== Blood neutrophils from Wnt5a/Wnt5b double-knockout versus control mice with DSS colitis ==

WNT5A and WNT5B are non-canonical Wnt ligands. Double-knockout mice were made by tamoxifen-induced, Cre-mediated deletion of a floxed Wnt5a in a Wnt5b-null background, and both they and control mice were given 2% dextran sulfate sodium in their drinking water for seven days to induce colitis. Blood neutrophils were then isolated and their proteins measured by label-free data-independent acquisition mass spectrometry.

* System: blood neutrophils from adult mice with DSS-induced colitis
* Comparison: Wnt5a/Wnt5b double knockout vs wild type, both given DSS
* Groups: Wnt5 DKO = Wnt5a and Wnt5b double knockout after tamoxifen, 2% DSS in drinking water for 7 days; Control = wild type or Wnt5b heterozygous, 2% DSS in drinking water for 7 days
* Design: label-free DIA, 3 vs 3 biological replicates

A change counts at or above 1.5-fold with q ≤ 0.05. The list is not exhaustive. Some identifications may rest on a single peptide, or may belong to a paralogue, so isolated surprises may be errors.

Of 5480 proteins compared, 3 were higher and 10 lower in “Wnt5 DKO” than in “Control”.

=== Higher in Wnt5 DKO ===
* Grap – GRB2-related adapter protein  5.6×, 3/3 agree
* Cd101 – Immunoglobulin superfamily member 2  2.7×, 3/3 agree
* Clec7a – C-type lectin domain family 7 member A  1.9×, 3/3 agree

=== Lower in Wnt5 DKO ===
* Olfml2b – Olfactomedin-like protein 2B  13×, 3/3 agree
* Lipg – Endothelial lipase  3.1×, 3/3 agree
* Ggt1 – Glutathione hydrolase 1 proenzyme  2.8×, 3/3 agree
* Hdc – Histidine decarboxylase  2.6×, 3/3 agree
* Far1 – Fatty acyl-CoA reductase 1  2.4×, 3/3 agree
* Cpt1a – Carnitine O-palmitoyltransferase 1, liver isoform  2.1×, 3/3 agree
* Creld2 – Protein disulfide isomerase Creld2  1.7×, 3/3 agree
* Abcd1 – ATP-binding cassette sub-family D member 1  1.6×, 3/3 agree
* Dnajc3 – DnaJ homolog subfamily C member 3  1.5×, 3/3 agree
* Slc25a20 – Mitochondrial carnitine/acylcarnitine carrier protein  1.5×, 3/3 agree

CD101, an immunoglobulin-superfamily surface protein on neutrophils, is higher in the knockout, as is the fungal-recognition receptor Dectin-1 (Clec7a). Lower in the knockout are several proteins of fatty-acid handling in mitochondria and peroxisomes (Cpt1a, the carnitine/acylcarnitine carrier, Abcd1, Far1), as well as histidine decarboxylase. Controls include both wild-type and Wnt5b heterozygous animals, and they may not share the Cre transgene and tamoxifen exposure of the knockouts.